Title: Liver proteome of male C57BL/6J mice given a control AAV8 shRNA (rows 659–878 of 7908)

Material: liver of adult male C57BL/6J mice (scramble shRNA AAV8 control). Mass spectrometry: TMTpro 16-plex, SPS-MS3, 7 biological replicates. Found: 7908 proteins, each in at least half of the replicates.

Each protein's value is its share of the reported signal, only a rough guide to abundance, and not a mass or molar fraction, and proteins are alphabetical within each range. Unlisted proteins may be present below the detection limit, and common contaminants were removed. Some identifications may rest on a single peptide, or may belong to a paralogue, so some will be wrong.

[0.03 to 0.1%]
* Abcb4, Phosphatidylcholine translocator ABCB4
* Abce1, ATP-binding cassette sub-family E member 1
* Acad8, Isobutyryl-CoA dehydrogenase, mitochondrial
* Acin1, Apoptotic chromatin condensation inducer in the nucleus
* Acox3, Peroxisomal acyl-coenzyme A oxidase 3
* Agxt, Alanine--glyoxylate aminotransferase
* Amacr, Alpha-methylacyl-CoA racemase
* Anpep, Aminopeptidase N
* Ap3b1, AP-3 complex subunit beta-1
* Apool, MICOS complex subunit Mic27
* Atg7, Ubiquitin-like modifier-activating enzyme ATG7
* Atp13a1, Endoplasmic reticulum transmembrane helix translocase
* Atp5po, ATP synthase peripheral stalk subunit OSCP, mitochondrial
* Bcap31, B-cell receptor-associated protein 31
* C5, Complement C5
* Cald1, Caldesmon 1
* Capn1, Calpain-1 catalytic subunit
* Cars1, Cysteine--tRNA ligase, cytoplasmic
* Cct4, T-complex protein 1 subunit delta
* Cdc37, Hsp90 co-chaperone Cdc37
* Ces3a, Carboxylesterase 3A
* Clip1, CAP-Gly domain-containing linker protein 1
* Clu, Clusterin
* Cnot1, CCR4-NOT transcription complex subunit 1
* Col6a2, Collagen alpha-2(VI) chain
* Comt, Catechol O-methyltransferase
* Cp, Ceruloplasmin
* Cpq, Carboxypeptidase Q
* Cryz, Quinone oxidoreductase
* Cse1l, Exportin-2
* Cycs, Cytochrome c, somatic
* Cyp2d9, Cytochrome P450 2D9
* Cyp3a25, Cytochrome P450 3A25
* Cyp4v2, Cytochrome P450 4V2
* Dcxr, L-xylulose reductase
* Ddost, Dolichyl-diphosphooligosaccharide--protein glycosyltransferase 48 kDa subunit
* Ddx17, Probable ATP-dependent RNA helicase DDX17
* Ddx19a, ATP-dependent RNA helicase DDX19A
* Ddx39b, Spliceosome RNA helicase Ddx39b
* Ddx46, Probable ATP-dependent RNA helicase DDX46
* Dglucy, D-glutamate cyclase, mitochondrial
* Dhx15, ATP-dependent RNA helicase DHX15
* Dhx29, ATP-dependent RNA helicase DHX29
* Dnajc13, DnaJ heat shock protein family (Hsp40) member C13
* Dnajc3, DnaJ homolog subfamily C member 3
* Dnm1l, Dynamin-1-like protein
* Ece1, Endothelin-converting enzyme 1
* Eci2, Enoyl-CoA delta isomerase 2
* Eef1d, Elongation factor 1-delta
* Eftud2, 116 kDa U5 small nuclear ribonucleoprotein component
* Ehd3, EH domain-containing protein 3
* Eif2s1, Eukaryotic translation initiation factor 2 subunit 1
* Eif2s2, Eukaryotic translation initiation factor 2 subunit 2
* Eif2s3y, Eukaryotic translation initiation factor 2 subunit 3, Y-linked
* Eif3e, Eukaryotic translation initiation factor 3 subunit E
* Eif3i, Eukaryotic translation initiation factor 3 subunit I
* Eif4a2, Eukaryotic initiation factor 4A-II
* Erc1, ELKS/Rab6-interacting/CAST family member 1
* Ethe1, Persulfide dioxygenase ETHE1, mitochondrial
* Farsa, Phenylalanine--tRNA ligase alpha subunit
* Fga, Fibrinogen alpha chain
* Fgb, Fibrinogen beta chain
* Gart, Trifunctional purine biosynthetic protein adenosine-3
* Gbf1, Golgi-specific brefeldin A-resistance guanine nucleotide exchange factor 1
* Gcc2, GRIP and coiled-coil domain-containing protein 2
* Gckr, Glucokinase regulatory protein
* Gls2, Glutaminase liver isoform, mitochondrial
* Gmps, GMP synthase [glutamine-hydrolyzing]
* Gsta4, Glutathione S-transferase A4
* Gstm3, Glutathione S-transferase Mu 3
* Gstt1, Glutathione S-transferase theta-1
* Gtf2i, General transcription factor II-I
* Gusb, Beta-glucuronidase
* H1-3, Histone H1.3
* H1-5, Histone H1.5
* H6pd, GDH/6PGL endoplasmic bifunctional protein
* Hbb-y, Hemoglobin subunit epsilon-Y2
* Hectd1, E3 ubiquitin-protein ligase HECTD1
* Helz2, 3'-5' exoribonuclease HELZ2
* Hibadh, 3-hydroxyisobutyrate dehydrogenase, mitochondrial
* Hmgb1, High mobility group protein B1
* Hmgn5, High mobility group nucleosome-binding domain-containing protein 5
* Hp1bp3, Heterochromatin protein 1-binding protein 3
* Hsd17b6, 17-beta-hydroxysteroid dehydrogenase type 6
* Idh2, Isocitrate dehydrogenase [NADP], mitochondrial
* Ighm, Immunoglobulin heavy constant mu
* Ilf3, Interleukin enhancer-binding factor 3
* Itpr2, Inositol 1,4,5-trisphosphate-gated calcium channel ITPR2
* Ktn1, Kinectin
* Lactb, Serine beta-lactamase-like protein LACTB, mitochondrial
* Lcp1, Plastin-2
* Lmnb1, Lamin-B1
* Lmnb2, Lamin-B2
* Lrba, Lipopolysaccharide-responsive and beige-like anchor protein
* Ltn1, E3 ubiquitin-protein ligase listerin
* Maob, Amine oxidase [flavin-containing] B
* Mccc1, Methylcrotonoyl-CoA carboxylase subunit alpha, mitochondrial
* Mecr, Enoyl-[acyl-carrier-protein] reductase, mitochondrial
* Mettl26, Methyltransferase-like 26
* Mogs, Mannosyl-oligosaccharide glucosidase
* Myh11, Myosin-11
* Mylk, Myosin light chain kinase, smooth muscle
* Myo1e, Unconventional myosin-Ie
* Nampt, Nicotinamide phosphoribosyltransferase
* Naxd, ATP-dependent (S)-NAD(P)H-hydrate dehydratase
* Nckap1, Nck-associated protein 1
* Ndufv1, NADH dehydrogenase [ubiquinone] flavoprotein 1, mitochondrial
* Nedd4, E3 ubiquitin-protein ligase NEDD4
* Nipsnap1, Protein NipSnap homolog 1
* Nono, Non-POU domain-containing octamer-binding protein
* Nudt12, NAD-capped RNA hydrolase NUDT12
* Ola1, Obg-like ATPase 1
* Pafah1b1, Platelet-activating factor acetylhydrolase IB subunit beta
* Papss2, Bifunctional 3'-phosphoadenosine 5'-phosphosulfate synthase 2
* Parp1, Poly [ADP-ribose] polymerase
* Pdlim5, PDZ and LIM domain protein 5
* Pkm, Pyruvate kinase PKM
* Plin2, Perilipin-2
* Ppid, Peptidyl-prolyl cis-trans isomerase D
* Ppp2r1a, Serine/threonine-protein phosphatase 2A 65 kDa regulatory subunit A alpha isoform
* Prpsap2, Phosphoribosyl pyrophosphate synthase-associated protein 2
* Psma3, Proteasome subunit alpha type-3
* Psma5, Proteasome subunit alpha type-5
* Psma6, Proteasome subunit alpha type-6
* Psma7, Proteasome subunit alpha type-7
* Psmc4, 26S proteasome regulatory subunit 6B
* Psmc5, 26S proteasome regulatory subunit 8
* Psmc6, 26S proteasome regulatory subunit 10B
* Psmd13, 26S proteasome non-ATPase regulatory subunit 13
* Psmd14, 26S proteasome non-ATPase regulatory subunit 14
* Psme2, Proteasome activator complex subunit 2
* Ptcd3, Small ribosomal subunit protein mS39
* Rad23b, UV excision repair protein RAD23 homolog B
* Ran, GTP-binding nuclear protein Ran
* Rnh1, Ribonuclease inhibitor
* Rpl11, Large ribosomal subunit protein uL5
* Rpl18a, Large ribosomal subunit protein eL20
* Rpl23, Large ribosomal subunit protein uL14
* Rpl35a, Large ribosomal subunit protein eL33
* Rpl6, Large ribosomal subunit protein eL6
* Rpl9, Large ribosomal subunit protein uL6
* Rps12, 40S ribosomal protein S12
* Rps13, Small ribosomal subunit protein uS15
* Rps19, Small ribosomal subunit protein eS19
* Rpsa, Small ribosomal subunit protein uS2
* Sds, L-serine dehydratase/L-threonine deaminase
* Sec24d, Sec24-related gene family, member D (S. cerevisiae)
* Serpina1a, Alpha-1-antitrypsin 1-1
* Serpina1e, Alpha-1-antitrypsin 1-5
* Sf3b1, Splicing factor 3B subunit 1
* Shtn1, Shootin-1
* Skic3, Superkiller complex protein 3
* Slco1a1, Solute carrier organic anion transporter family member 1A1
* Slmap, Sarcolemmal membrane-associated protein
* Smc3, Structural maintenance of chromosomes protein 3
* Sod2, Superoxide dismutase [Mn], mitochondrial
* Spr, Sepiapterin reductase
* Srp54, Signal recognition particle subunit SRP54
* Srp68, Signal recognition particle subunit SRP68
* Srpra, Signal recognition particle receptor subunit alpha
* Srrt, Serrate RNA effector molecule homolog
* Stt3a, Dolichyl-diphosphooligosaccharide--protein glycosyltransferase subunit STT3A
* Supt16, SPT16, facilitates chromatin-remodeling subunit
* Tfam, Transcription factor A, mitochondrial
* Tjp1, Tight junction protein 1
* Tjp2, Tight junction protein 2
* Tnxb, Tenascin XB
* Tpm3, Tropomyosin alpha-3 chain
* Trim28, Transcription intermediary factor 1-beta
* Ttc38, Tetratricopeptide repeat protein 38
* Ufl1, E3 UFM1-protein ligase 1
* Xpo7, Exportin-7

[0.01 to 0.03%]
* Acbd5, Acyl-CoA-binding domain-containing protein 5
* Acot12, Acetyl-coenzyme A thioesterase
* Apoa4, Apolipoprotein A-IV
* Arih1, E3 ubiquitin-protein ligase ARIH1
* Arpc2, Actin-related protein 2/3 complex subunit 2
* Asgr2, Asialoglycoprotein receptor 2
* Asph, Aspartyl/asparaginyl beta-hydroxylase
* Atp5mg, ATP synthase F(0) complex subunit g, mitochondrial
* Blvrb, Flavin reductase (NADPH)
* Bzw1, eIF5-mimic protein 2
* Cox6b1, Cytochrome c oxidase subunit 6B1
* Dlg1, Disks large homolog 1
* Eif3d, Eukaryotic translation initiation factor 3 subunit D
* Galk1, Galactokinase
* Gsn, Gelsolin
* Hdgf, Hepatoma-derived growth factor
* Hnrnph2, Heterogeneous nuclear ribonucleoprotein H2
* Hnrnpl, Heterogeneous nuclear ribonucleoprotein L
* Hsdl2, Hydroxysteroid dehydrogenase-like protein 2
* Impdh2, Inosine-5'-monophosphate dehydrogenase 2
* Kif5b, Kinesin-1 heavy chain
* Map2k2, Dual specificity mitogen-activated protein kinase kinase 2
* Mrps22, Small ribosomal subunit protein mS22
* Msn, Moesin
* Mtrex, Exosome RNA helicase MTR4
* Nars1, Asparagine--tRNA ligase, cytoplasmic
* Nudc, Nuclear migration protein nudC
* Nup205, Nucleoporin 205
* Pacsin2, Protein kinase C and casein kinase substrate in neurons protein 2
* Pon1, Serum paraoxonase/arylesterase 1
* Psmd7, 26S proteasome non-ATPase regulatory subunit 7
* Ptgr2, Prostaglandin reductase 2
* Rdh7, Retinol dehydrogenase 7
* Rpl15, Large ribosomal subunit protein eL15
* Rpl36a, Large ribosomal subunit protein eL42
* Sf3a1, Splicing factor 3A subunit 1
* Slc25a15, Mitochondrial ornithine transporter 1
* Slc25a20, Mitochondrial carnitine/acylcarnitine carrier protein
* Sntb1, Beta-1-syntrophin
* Stard10, START domain-containing protein 10
* Top1, DNA topoisomerase 1
* Txnl1, Thioredoxin-like protein 1
* Uba2, SUMO-activating enzyme subunit 2
* Uqcrb, Cytochrome b-c1 complex subunit 7
* Usp24, Ubiquitin carboxyl-terminal hydrolase 24
* Usp47, Ubiquitin carboxyl-terminal hydrolase 47
* Usp7, Ubiquitin carboxyl-terminal hydrolase 7
* Ywhag, 14-3-3 protein gamma